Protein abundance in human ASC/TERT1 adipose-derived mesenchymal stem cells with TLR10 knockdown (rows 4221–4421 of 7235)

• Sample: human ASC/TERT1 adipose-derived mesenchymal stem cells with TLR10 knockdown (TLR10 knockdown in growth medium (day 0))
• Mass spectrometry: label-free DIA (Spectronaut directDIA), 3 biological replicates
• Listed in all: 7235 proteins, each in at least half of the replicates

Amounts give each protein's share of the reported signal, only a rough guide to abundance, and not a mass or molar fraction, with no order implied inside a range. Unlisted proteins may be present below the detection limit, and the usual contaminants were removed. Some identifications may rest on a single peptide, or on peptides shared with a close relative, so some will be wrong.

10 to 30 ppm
AAR2 [Q9Y312]; ACBD5 [Q5T8D3]; ACBD6 [Q9BR61]; ACTB [P60709]; ACVR1 [Q04771]; AGO3 [Q9H9G7]; AMH [P03971]; AMOT [Q4VCS5]; ANKRD50 [Q9ULJ7]; AP1S2 [P56377]; ARHGAP10 [A1A4S6]; ARHGEF6 [Q15052]; ARID3A [Q99856]; ATPAF2 [Q8N5M1]; BAG5 [Q9UL15]; BCAT2 [O15382]; BDH1 [Q02338]; C11orf98 [E9PRG8]; C1GALT1 [Q9NS00]; C7orf25 [Q9BPX7]; CAMSAP2 [Q08AD1]; CBR4 [Q8N4T8].
CBS [P35520]; CCND3 [P30281]; CD163 [Q86VB7]; CDKN2B [P42772]; CEP43 [O95684]; CFAP410 [O43822]; CHCHD4 [Q8N4Q1]; CHMP6 [Q96FZ7]; CLUH [O75153]; COG1 [Q8WTW3]; CRTC1 [Q6UUV9]; CSNK1A1 [P48729]; CSNK1D [P48730]; CSNK1G3 [Q9Y6M4]; CUTC [Q9NTM9]; CYHR1 [Q6ZMK1]; CYP20A1 [Q6UW02]; CYTH3 [O43739]; DAGLB [Q8NCG7]; DCAF13 [Q9NV06]; DENND2B [P78524]; DHX16 [O60231].
DHX37 [Q8IY37]; DIDO1 [Q9BTC0]; DIP2A [Q14689]; DNAJC5 [Q9H3Z4]; DNTTIP1 [Q9H147]; EHBP1L1 [Q8N3D4]; EIF4E2 [O60573]; ELP3 [Q9H9T3]; FAM120C [Q9NX05]; FAM168A [Q92567]; FAM180A [Q6UWF9]; FBXO3 [Q9UK99]; FBXO30 [Q8TB52]; FIBP [O43427]; FLAD1 [Q8NFF5]; FRMD4A [Q9P2Q2]; FTSJ1 [Q9UET6]; FURIN [P09958]; FZD2 [Q14332]; FZD6 [O60353]; GALT [P07902]; GAMT [Q14353].
GATB [O75879]; GINS1 [Q14691]; GLUL [P15104]; GMEB2 [Q9UKD1]; GPAT3 [Q53EU6]; GPD1L [Q8N335]; GPSM1 [Q86YR5]; GTF3C1 [Q12789]; GTPBP6 [O43824]; HCLS1 [P14317]; HERC2 [O95714]; HIF1AN [Q9NWT6]; HLCS [P50747]; HMGN4 [O00479]; HOXC8 [P31273]; HSP90B2P [Q58FF3]; IBA57 [Q5T440]; IGF1R [P08069]; INO80B [Q9C086]; INTS11 [Q5TA45]; IRF2BP1 [Q8IU81]; IRF3 [Q14653].
ISG20 [Q96AZ6]; ITGA10 [O75578]; KIF11 [P52732]; KRT7 [P08729]; LAMB2 [P55268]; LOXL2 [Q9Y4K0]; LRBA [P50851]; LSM14B [Q9BX40]; LY96 [Q9Y6Y9]; LYRM7 [Q5U5X0]; LZIC [Q8WZA0]; MAP4K5 [Q9Y4K4]; MARCHF5 [Q9NX47]; MED1 [Q15648]; MEIS1/MEIS2 [O00470]; METTL3 [Q86U44]; MFN1 [Q8IWA4]; MFN2 [O95140]; MGLL [Q99685]; MOB3A [Q96BX8]; MPP7 [Q5T2T1]; MRM1 [Q6IN84].
MRPL27 [Q9P0M9]; MRPS18C [Q9Y3D5]; MSRA [Q9UJ68]; MYADM [Q96S97]; N4BP1 [O75113]; NAT1 [P18440]; NECAP1 [Q8NC96]; NEMP1 [O14524]; NFKBIE [O00221]; NKRF [O15226]; NOL11 [Q9H8H0]; NOL12 [Q9UGY1]; NOP9 [Q86U38]; NSUN4 [Q96CB9]; NUDT1 [P36639]; NUDT18 [Q6ZVK8]; OSBPL5 [Q9H0X9]; OXA1L [Q15070]; PCDHGC3 [Q9UN70]; PCIF1 [Q9H4Z3]; PCLO [Q9Y6V0]; PDZD11 [Q5EBL8].
PHKB [Q93100]; PIK3C2A [O00443]; PIK3CA [P42336]; PIP4K2B [P78356]; PLEKHA1 [Q9HB21]; PLEKHF2 [Q9H8W4]; POLR3H [Q9Y535]; POMP [Q9Y244]; PPAN [Q9NQ55]; PPP2R2D [Q66LE6]; PPP3CB [P16298]; PPP4C [P60510]; PPP4R2 [Q9NY27]; PRKD3 [O94806]; PRPF39 [Q86UA1]; PTGES2 [Q9H7Z7]; PYGO2 [Q9BRQ0]; Putative uncharacterized protein FLJ43343 (Q6ZUT4); RABEP2 [Q9H5N1]; RANBP10 [Q6VN20]; RARS2 [Q5T160]; RBM19 [Q9Y4C8].
RELCH [Q9P260]; RELL1 [Q8IUW5]; RETREG3 [Q86VR2]; RRM2 [P31350]; SCPEP1 [Q9HB40]; SELENON [Q9NZV5]; SFT2D3 [Q587I9]; SGPL1 [O95470]; SIRT2 [Q8IXJ6]; SIRT5 [Q9NXA8]; SLC16A1 [P53985]; SLC20A2 [Q08357]; SOX2 [P48431]; SPATA20 [Q8TB22]; SREK1IP1 [Q8N9Q2]; SRFBP1 [Q8NEF9]; STAG1 [Q8WVM7]; STAMBPL1 [Q96FJ0]; STRIP1 [Q5VSL9]; STRN [O43815]; SVIL [O95425]; SYDE1 [Q6ZW31].
SYNE2 [Q8WXH0]; SYNM [O15061]; TBC1D10B [Q4KMP7]; THADA [Q6YHU6]; THEM6 [Q8WUY1]; THEMIS2 [Q5TEJ8]; TIA1 [P31483]; TJAP1 [Q5JTD0]; TMED8 [Q6PL24]; TMEM50A [O95807]; TPRKB [Q9Y3C4]; TRABD [Q9H4I3]; TRAF1 [Q13077]; TRAPPC11 [Q7Z392]; TRMT1 [Q9NXH9]; TSPAN4 [O14817]; TTYH3 [Q9C0H2]; UBP1 [Q9NZI7]; VCAN [P13611]; WDR6 [Q9NNW5]; XPC [Q01831]; YME1L1 [Q96TA2].
ZC2HC1A [Q96GY0]; ZNF593 [O00488]; ZWILCH [Q9H900].